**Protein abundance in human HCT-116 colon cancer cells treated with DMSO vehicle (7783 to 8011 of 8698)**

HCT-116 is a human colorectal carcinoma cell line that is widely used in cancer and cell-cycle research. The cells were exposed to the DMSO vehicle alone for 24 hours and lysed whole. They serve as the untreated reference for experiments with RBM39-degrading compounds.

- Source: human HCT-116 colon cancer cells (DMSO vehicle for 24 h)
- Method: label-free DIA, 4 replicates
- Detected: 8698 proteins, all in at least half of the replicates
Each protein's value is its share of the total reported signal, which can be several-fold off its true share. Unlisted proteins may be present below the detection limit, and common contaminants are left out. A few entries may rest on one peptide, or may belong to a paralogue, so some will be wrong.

rank,gene,protein_id,protein,amount (ppm),seen_in
7783,CPEB4,Q17RY0,Cytoplasmic polyadenylation element-binding protein 4,1.9,4/4
7784,B3GNTL1,Q67FW5,Queuosine-tRNA galactosyltransferase,1.9,4/4
7785,B4GALT3,O60512,"Beta-1,4-galactosyltransferase 3",1.9,4/4
7786,GRHL1,Q9NZI5,Grainyhead-like protein 1 homolog,1.9,4/4
7787,LIPH,Q8WWY8,Lipase member H,1.9,4/4
7788,TICAM1,Q8IUC6,TIR domain-containing adapter molecule 1,1.9,4/4
7789,TRAPPC6A,O75865,Trafficking protein particle complex subunit 6A,1.9,4/4
7790,ZXDC,Q2QGD7,Zinc finger protein ZXDC,1.9,4/4
7791,EPC2,Q52LR7,Enhancer of polycomb homolog 2,1.9,4/4
7792,TMEM59,Q9BXS4,Transmembrane protein 59,1.9,4/4
7793,SUV39H2,Q9H5I1,Histone-lysine N-methyltransferase SUV39H2,1.9,3/4
7794,NEK1,Q96PY6,Serine/threonine-protein kinase Nek1,1.9,4/4
7795,FAM3A,P98173,Protein FAM3A,1.9,4/4
7796,B9D1,Q9UPM9,B9 domain-containing protein 1,1.9,4/4
7797,SCRN3,Q0VDG4,Secernin-3,1.9,4/4
7798,HYCC2,Q8IXS8,Hyccin 2,1.9,4/4
7799,ISL2,Q96A47,Insulin gene enhancer protein ISL-2,1.9,4/4
7800,RASSF1,Q9NS23,Ras association domain-containing protein 1,1.9,4/4
7801,PPP1R3D,O95685,Protein phosphatase 1 regulatory subunit 3D,1.9,4/4
7802,ZMYM6,O95789,Zinc finger MYM-type protein 6,1.9,4/4
7803,CACNA2D1/CACNA2D2,P54289,Voltage-dependent calcium channel subunit alpha-2/delta-1,1.9,4/4
7804,WEE1,P30291,Wee1-like protein kinase,1.9,4/4
7805,BBS4,Q96RK4,BBSome complex member BBS4,1.9,4/4
7806,RAB30,Q15771,Ras-related protein Rab-30,1.8,4/4
7807,HACE1,Q8IYU2,E3 ubiquitin-protein ligase HACE1,1.8,4/4
7808,USP43,Q70EL4,Ubiquitin carboxyl-terminal hydrolase 43,1.8,4/4
7809,CRCP,O75575,DNA-directed RNA polymerase III subunit RPC9,1.8,4/4
7810,CNST,Q6PJW8,Consortin,1.8,4/4
7811,UBN2,Q6ZU65,Ubinuclein-2,1.8,4/4
7812,ZNF224,Q9NZL3,Zinc finger protein 224,1.8,4/4
7813,ZFP62,Q8NB50,Zinc finger protein 62 homolog,1.8,4/4
7814,TAF1A,Q15573,TATA box-binding protein-associated factor RNA polymerase I subunit A,1.8,4/4
7815,TRERF1,Q96PN7,Transcriptional-regulating factor 1,1.8,4/4
7816,ITPRIP,Q8IWB1,"Inositol 1,4,5-trisphosphate receptor-interacting protein",1.8,4/4
7817,ZFYVE27,Q5T4F4,Protrudin,1.8,4/4
7818,USP54,Q70EL1,Ubiquitin carboxyl-terminal hydrolase 54,1.8,4/4
7819,CACNB3,P54284,Voltage-dependent L-type calcium channel subunit beta-3,1.8,4/4
7820,VAMP4,O75379,Vesicle-associated membrane protein 4,1.8,4/4
7821,RAB28,P51157,Ras-related protein Rab-28,1.8,4/4
7822,ZBTB41,Q5SVQ8,Zinc finger and BTB domain-containing protein 41,1.8,4/4
7823,CA8,P35219,Carbonic anhydrase-related protein,1.8,4/4
7824,MINDY2,Q8NBR6,Ubiquitin carboxyl-terminal hydrolase MINDY-2,1.8,4/4
7825,ANO8,Q9HCE9,Anoctamin-8,1.8,4/4
7826,MCRIP2,Q9BUT9,MAPK regulated corepressor interacting protein 2,1.8,4/4
7827,TMEM94,Q12767,Transmembrane protein 94,1.8,4/4
7828,MARK1,Q9P0L2,Serine/threonine-protein kinase MARK1,1.8,4/4
7829,AREG,P15514,Amphiregulin,1.8,4/4
7830,PEDS1,A5PLL7,Plasmanylethanolamine desaturase 1,1.8,4/4
7831,MFSD14B,Q5SR56,Hippocampus abundant transcript-like protein 1,1.8,4/4
7832,CCDC77,Q9BR77,Coiled-coil domain-containing protein 77,1.8,4/4
7833,MGAT5,Q09328,"Alpha-1,6-mannosylglycoprotein 6-beta-N-acetylglucosaminyltransferase A",1.8,4/4
7834,RBM38,Q9H0Z9,RNA-binding protein 38,1.8,4/4
7835,PLPP3,O14495,Phospholipid phosphatase 3,1.8,4/4
7836,FOLR1,P15328,Folate receptor alpha,1.8,4/4
7837,ZNF14,P17017,Zinc finger protein 14,1.8,4/4
7838,RBM41,Q96IZ5,RNA-binding protein 41,1.8,4/4
7839,AP5S1,Q9NUS5,AP-5 complex subunit sigma-1,1.8,4/4
7840,LPAR2,Q9HBW0,Lysophosphatidic acid receptor 2,1.8,4/4
7841,FAM174A,Q8TBP5,Membrane protein FAM174A,1.8,4/4
7842,GSTM4,Q03013,Glutathione S-transferase Mu 4,1.8,4/4
7843,MAP2K5,Q13163,Dual specificity mitogen-activated protein kinase kinase 5,1.8,4/4
7844,NET1,Q7Z628,Neuroepithelial cell-transforming gene 1 protein,1.8,4/4
7845,SERAC1,Q96JX3,Protein SERAC1,1.8,4/4
7846,CRY1/CRY2,Q16526,Cryptochrome-1,1.8,4/4
7847,ZBTB14,O43829,Zinc finger and BTB domain-containing protein 14,1.8,4/4
7848,TNFRSF10D,Q9UBN6,Tumor necrosis factor receptor superfamily member 10D,1.8,4/4
7849,OPTN,Q96CV9,Optineurin,1.8,4/4
7850,ZNF806,P0C7X5,Zinc finger protein 806,1.8,4/4
7851,PLAU,P00749,Urokinase-type plasminogen activator,1.8,4/4
7852,KIAA0753,Q2KHM9,Protein moonraker,1.8,4/4
7853,SLC26A2,P50443,Sulfate transporter,1.8,4/4
7854,NAT9,Q9BTE0,Alpha/beta-tubulin-N-acetyltransferase 9,1.8,4/4
7855,PRR36,Q9H6K5,Proline-rich protein 36,1.8,4/4
7856,DALRD3,Q5D0E6,DALR anticodon-binding domain-containing protein 3,1.8,4/4
7857,TMEM141,Q96I45,Transmembrane protein 141,1.8,4/4
7858,NDST1,P52848,Bifunctional heparan sulfate N-deacetylase/N-sulfotransferase 1,1.8,4/4
7859,SH3YL1,Q96HL8,SH3 domain-containing YSC84-like protein 1,1.8,4/4
7860,ZNF800,Q2TB10,Zinc finger protein 800,1.8,4/4
7861,DCAF5,Q96JK2,DDB1- and CUL4-associated factor 5,1.8,4/4
7862,TAF12,Q16514,Transcription initiation factor TFIID subunit 12,1.8,4/4
7863,KLF10,Q13118,Krueppel-like factor 10,1.8,4/4
7864,DEPDC1,Q5TB30,DEP domain-containing protein 1A,1.8,4/4
7865,SNAPC1,Q16533,snRNA-activating protein complex subunit 1,1.8,4/4
7866,TMEM50B,P56557,Transmembrane protein 50B,1.8,4/4
7867,EPHX4,Q8IUS5,Epoxide hydrolase 4,1.8,3/4
7868,SHQ1,Q6PI26,Protein SHQ1 homolog,1.8,4/4
7869,HERPUD2,Q9BSE4,Homocysteine-responsive endoplasmic reticulum-resident ubiquitin-like domain member 2 protein,1.7,4/4
7870,SLC7A2,P52569,Cationic amino acid transporter 2,1.7,4/4
7871,B4GALT4,O60513,"Beta-1,4-galactosyltransferase 4",1.7,4/4
7872,SMPD1,P17405,Sphingomyelin phosphodiesterase,1.7,4/4
7873,ATG12,O94817,Ubiquitin-like protein ATG12,1.7,4/4
7874,SFR1,Q86XK3,Swi5-dependent recombination DNA repair protein 1 homolog,1.7,4/4
7875,PHLPP1,O60346,PH domain leucine-rich repeat-containing protein phosphatase 1,1.7,4/4
7876,DENND3,A2RUS2,DENN domain-containing protein 3,1.7,4/4
7877,EVI5L,Q96CN4,EVI5-like protein,1.7,4/4
7878,GALNT11,Q8NCW6,Polypeptide N-acetylgalactosaminyltransferase 11,1.7,4/4
7879,LRRC8D,Q7L1W4,Volume-regulated anion channel subunit LRRC8D,1.7,4/4
7880,CDKN1B,P46527,Cyclin-dependent kinase inhibitor 1B,1.7,4/4
7881,CDKN3,Q16667,Cyclin-dependent kinase inhibitor 3,1.7,4/4
7882,AMDHD1,Q96NU7,Probable imidazolonepropionase,1.7,3/4
7883,SUPT3H,O75486,Transcription initiation protein SPT3 homolog,1.7,4/4
7884,RASGRP2,Q7LDG7,RAS guanyl-releasing protein 2,1.7,4/4
7885,PDE7A,Q13946,"High affinity 3',5'-cyclic-AMP phosphodiesterase 7A",1.7,4/4
7886,CUL9,Q8IWT3,Cullin-9,1.7,4/4
7887,REEP1,Q9H902,Receptor expression-enhancing protein 1,1.7,3/4
7888,ZNF440,Q8IYI8,Zinc finger protein 440,1.7,4/4
7889,CNTNAP3B/CNTNAP3,Q96NU0,Contactin-associated protein-like 3B,1.7,4/4
7890,FAM184A,Q8NB25,Protein FAM184A,1.7,3/4
7891,UPF3A,Q9H1J1,Regulator of nonsense transcripts 3A,1.7,4/4
7892,CELSR1,Q9NYQ6,Cadherin EGF LAG seven-pass G-type receptor 1,1.7,4/4
7893,ZBTB24,O43167,Zinc finger and BTB domain-containing protein 24,1.7,4/4
7894,MTF1,Q14872,Metal regulatory transcription factor 1,1.7,4/4
7895,REX1BD,Q96EN9,Required for excision 1-B domain-containing protein,1.7,4/4
7896,DIXDC1,Q155Q3,Dixin,1.7,3/4
7897,ZNF770,Q6IQ21,Zinc finger protein 770,1.7,4/4
7898,ZRANB1,Q9UGI0,Ubiquitin thioesterase ZRANB1,1.7,4/4
7899,COMMD7,Q86VX2,COMM domain-containing protein 7,1.7,4/4
7900,RGL2,O15211,Ral guanine nucleotide dissociation stimulator-like 2,1.7,4/4
7901,HLA-F,P30511,"HLA class I histocompatibility antigen, alpha chain F",1.7,4/4
7902,TTC39A,Q5SRH9,Tetratricopeptide repeat protein 39A,1.7,4/4
7903,ANKRD22,Q5VYY1,Ankyrin repeat domain-containing protein 22,1.7,4/4
7904,C5orf52,A6NGY3,Uncharacterized protein C5orf52,1.7,4/4
7905,COL1A1,P02452,Collagen alpha-1(I) chain,1.7,4/4
7906,COP1,Q8NHY2,E3 ubiquitin-protein ligase COP1,1.7,4/4
7907,SHPRH,Q149N8,E3 ubiquitin-protein ligase SHPRH,1.7,4/4
7908,RPL37,P61927,Large ribosomal subunit protein eL37,1.7,4/4
7909,IFIT3,O14879,Interferon-induced protein with tetratricopeptide repeats 3,1.7,4/4
7910,SLX4IP,Q5VYV7,Protein SLX4IP,1.7,4/4
7911,APBB1,O00213,Amyloid beta precursor protein binding family B member 1,1.7,4/4
7912,KBTBD8,Q8NFY9,Kelch repeat and BTB domain-containing protein 8,1.7,4/4
7913,MFSD3,Q96ES6,Major facilitator superfamily domain-containing protein 3,1.7,4/4
7914,RUSC2,Q8N2Y8,AP-4 complex accessory subunit RUSC2,1.7,4/4
7915,ZNF460,Q14592,Zinc finger protein 460,1.7,4/4
7916,PHF19,Q5T6S3,PHD finger protein 19,1.7,4/4
7917,OR8G1/OR8G2P/OR8G5,Q15617,Olfactory receptor 8G1,1.7,4/4
7918,MEX3C,Q5U5Q3,RNA-binding E3 ubiquitin-protein ligase MEX3C,1.7,4/4
7919,TPST1,O60507,Protein-tyrosine sulfotransferase 1,1.7,4/4
7920,MON1B,Q7L1V2,Vacuolar fusion protein MON1 homolog B,1.7,4/4
7921,SIDT2,Q8NBJ9,SID1 transmembrane family member 2,1.7,4/4
7922,E4F1,Q66K89,Transcription factor E4F1,1.7,4/4
7923,S100A8,P05109,Protein S100-A8,1.7,4/4
7924,IFFO2,Q5TF58,Intermediate filament family orphan 2,1.7,3/4
7925,ZNF496,Q96IT1,Zinc finger protein 496,1.7,4/4
7926,IQGAP2,Q13576,Ras GTPase-activating-like protein IQGAP2,1.6,2/4
7927,ERCC8,Q13216,DNA excision repair protein ERCC-8,1.6,4/4
7928,PLEKHM1,Q9Y4G2,Pleckstrin homology domain-containing family M member 1,1.6,4/4
7929,SGSM2,O43147,Small G protein signaling modulator 2,1.6,4/4
7930,BRF2,Q9HAW0,Transcription factor IIIB 50 kDa subunit,1.6,3/4
7931,MAN2C1,Q9NTJ4,Alpha-mannosidase 2C1,1.6,4/4
7932,MFSD9,Q8NBP5,Major facilitator superfamily domain-containing protein 9,1.6,4/4
7933,KATNIP,O60303,Katanin-interacting protein,1.6,4/4
7934,ADARB1,P78563,Double-stranded RNA-specific editase 1,1.6,4/4
7935,TATDN2,Q93075,3'-5' RNA nuclease TATDN2,1.6,4/4
7936,DPF1,Q92782,Zinc finger protein neuro-d4,1.6,4/4
7937,NCOA1,Q15788,Nuclear receptor coactivator 1,1.6,4/4
7938,OTUD5,Q96G74,OTU domain-containing protein 5,1.6,4/4
7939,DMWD,Q09019,Dystrophia myotonica WD repeat-containing protein,1.6,4/4
7940,PCNT,O95613,Pericentrin,1.6,4/4
7941,PGBD1,Q96JS3,PiggyBac transposable element-derived protein 1,1.6,4/4
7942,KRTCAP3,Q53RY4,Keratinocyte-associated protein 3,1.6,4/4
7943,TMEM54,Q969K7,Transmembrane protein 54,1.6,4/4
7944,ARHGEF28,Q8N1W1,Rho guanine nucleotide exchange factor 28,1.6,4/4
7945,TLCD3A,Q8TBR7,TLC domain-containing protein 3A,1.6,4/4
7946,KCTD1,Q719H9,BTB/POZ domain-containing protein KCTD1,1.6,4/4
7947,LNX2,Q8N448,Ligand of Numb protein X 2,1.6,4/4
7948,RAD54L,Q92698,DNA repair and recombination protein RAD54-like,1.6,4/4
7949,B3GALNT1,O75752,"UDP-GalNAc:beta-1,3-N-acetylgalactosaminyltransferase 1",1.6,4/4
7950,ZUP1,Q96AP4,Zinc finger-containing ubiquitin peptidase 1,1.6,4/4
7951,ARL6,Q9H0F7,ADP-ribosylation factor-like protein 6,1.6,4/4
7952,DSE,Q9UL01,Dermatan-sulfate epimerase,1.6,4/4
7953,SOX15,O60248,Transcription factor SOX-15,1.6,4/4
7954,EREG,O14944,Proepiregulin,1.6,4/4
7955,MAPKBP1,O60336,Mitogen-activated protein kinase-binding protein 1,1.6,4/4
7956,KMT5A,Q9NQR1,N-lysine methyltransferase KMT5A,1.6,4/4
7957,CCDC88A,Q3V6T2,Girdin,1.6,4/4
7958,ZNF526,Q8TF50,Zinc finger protein 526,1.6,4/4
7959,RAD9A,Q99638,Cell cycle checkpoint control protein RAD9A,1.6,4/4
7960,PLEKHA7,Q6IQ23,Pleckstrin homology domain-containing family A member 7,1.6,4/4
7961,CUEDC1,Q9NWM3,CUE domain-containing protein 1,1.6,4/4
7962,TRIML2,Q8N7C3,Probable E3 ubiquitin-protein ligase TRIML2,1.6,4/4
7963,DONSON,Q9NYP3,Protein downstream neighbor of Son,1.6,4/4
7964,PRDM15,P57071,PR domain zinc finger protein 15,1.6,4/4
7965,STK33,Q9BYT3,Serine/threonine-protein kinase 33,1.6,4/4
7966,PWWP2B,Q6NUJ5,PWWP domain-containing protein 2B,1.6,4/4
7967,SRRD,Q9UH36,SRR1-like protein,1.6,4/4
7968,SEMA7A,O75326,Semaphorin-7A,1.6,4/4
7969,MACC1,Q6ZN28,Metastasis-associated in colon cancer protein 1,1.6,4/4
7970,ZNF524,Q96C55,Zinc finger protein 524,1.6,4/4
7971,SNX21,Q969T3,Sorting nexin-21,1.6,4/4
7972,WHAMM,Q8TF30,"WASP homolog-associated protein with actin, membranes and microtubules",1.6,4/4
7973,ZDHHC8,Q9ULC8,Palmitoyltransferase ZDHHC8,1.6,4/4
7974,GLI4,P10075,Zinc finger protein GLI4,1.6,4/4
7975,RNF11,Q9Y3C5,RING finger protein 11,1.6,3/4
7976,BRCA2,P51587,Breast cancer type 2 susceptibility protein,1.6,4/4
7977,IRF7,Q92985,Interferon regulatory factor 7,1.6,4/4
7978,TRIB1,Q96RU8,Tribbles homolog 1,1.6,4/4
7979,ARHGDIB,P52566,Rho GDP-dissociation inhibitor 2,1.6,4/4
7980,SLC7A11,Q9UPY5,Cystine/glutamate transporter,1.6,4/4
7981,IGF1R,P08069,Insulin-like growth factor 1 receptor,1.6,4/4
7982,SLC35B3,Q9H1N7,Adenosine 3'-phospho 5'-phosphosulfate transporter 2,1.6,4/4
7983,PEX12,O00623,Peroxisome assembly protein 12,1.5,4/4
7984,FKTN,O75072,Ribitol-5-phosphate transferase FKTN,1.5,4/4
7985,EPG5,Q9HCE0,Ectopic P granules protein 5 homolog,1.5,4/4
7986,ATP9B,O43861,Probable phospholipid-transporting ATPase IIB,1.5,4/4
7987,SLX4,Q8IY92,Structure-specific endonuclease subunit SLX4,1.5,4/4
7988,ZC4H2,Q9NQZ6,Zinc finger C4H2 domain-containing protein,1.5,4/4
7989,DNAJC25,Q9H1X3,DnaJ homolog subfamily C member 25,1.5,4/4
7990,TRIM49D1/TRIM48/TRIM51,C9J1S8,Tripartite motif-containing protein 49D,1.5,4/4
7991,PMS1,P54277,PMS1 protein homolog 1,1.5,4/4
7992,NRBP2,Q9NSY0,Nuclear receptor-binding protein 2,1.5,4/4
7993,MNT,Q99583,Max-binding protein MNT,1.5,4/4
7994,TEDC2,Q7L2K0,Tubulin epsilon and delta complex protein 2,1.5,4/4
7995,PGK2,P07205,Phosphoglycerate kinase 2,1.5,4/4
7996,GPR180,Q86V85,Integral membrane protein GPR180,1.5,4/4
7997,CYTH2,Q99418,Cytohesin-2,1.5,4/4
7998,POLH,Q9Y253,DNA polymerase eta,1.5,4/4
7999,MT-ND1,P03886,NADH-ubiquinone oxidoreductase chain 1,1.5,4/4
8000,VEZT,Q9HBM0,Vezatin,1.5,4/4
8001,SEMA4D,Q92854,Semaphorin-4D,1.5,3/4
8002,COA8,Q96IL0,Cytochrome c oxidase assembly factor 8,1.5,4/4
8003,PEX7,O00628,Peroxisomal targeting signal 2 receptor,1.5,4/4
8004,ZDHHC3,Q9NYG2,Palmitoyltransferase ZDHHC3,1.5,4/4
8005,RAD51B,O15315,DNA repair protein RAD51 homolog 2,1.5,4/4
8006,ST3GAL1,Q11201,"CMP-N-acetylneuraminate-beta-galactosamide-alpha-2,3-sialyltransferase 1",1.5,4/4
8007,MRPL52,Q86TS9,Large ribosomal subunit protein mL52,1.5,3/4
8008,ADGRF1,Q5T601,Adhesion G-protein coupled receptor F1,1.5,4/4
8009,USP20,Q9Y2K6,Ubiquitin carboxyl-terminal hydrolase 20,1.5,4/4
8010,FAM234B,A2RU67,Protein FAM234B,1.5,4/4
8011,MGLL,Q99685,Monoglyceride lipase,1.5,4/4